Sox3 Transcription factor SOX-3 in Mus musculus

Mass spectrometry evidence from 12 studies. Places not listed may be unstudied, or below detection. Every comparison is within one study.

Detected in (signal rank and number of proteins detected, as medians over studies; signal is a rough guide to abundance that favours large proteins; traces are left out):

• neural stem cells	#1200 of 4000 (3 studies, 550 to 1600)
• neocortex	#1800 of 5100 (1 study)
• gastruloids	#2500 of 4400 (1 study)
• retinal progenitor cells	#2700 of 4700 (1 study)
• spinal cord stem cell cultures	#3500 of 7700 (1 study)
• cortical neurons	#3300 of 5800 (2 studies, 2800 to 3700)
• embryo head	#4000 of 7400 (1 study)
• head	#3500 of 5800 (1 study)
• embryo	#3500 of 5700 (1 study)

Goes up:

• epiblast-like cells differentiated for 48 h from mouse J1 embryonic stem cells vs naive mouse J1 embryonic stem cells cultured in 2i/LIF | epiblast-like cells (48 h differentiation) vs naive embryonic stem cells, both wild type | 6.4× (n=3)

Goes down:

• neocortex lysate of CD-1 mice | E15.5 vs E14 | 3.7× (n=3)

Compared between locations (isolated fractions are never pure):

• FACS-sorted cells from mouse embryonic stem cell-derived gastruloids | BFP-positive vs reporter-negative cells | quantified only in Rest (n=3)
• FACS-sorted cells from mouse embryonic stem cell-derived gastruloids | GFP-positive vs reporter-negative cells | 2.3× lower (n=3)

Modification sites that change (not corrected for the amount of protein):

• S309 phosphorylation (P53784): mouse embryonic stem cells (E14TG2a) differentiated towards epiblast-like cells | 24 h of epiblast-like cell induction vs untreated | 5.4× higher (n=4)
• S309 phosphorylation (P53784): mouse embryonic stem cells (E14TG2a) differentiated towards epiblast-like cells | 72 h of epiblast-like cell induction vs untreated | 20× higher (n=4)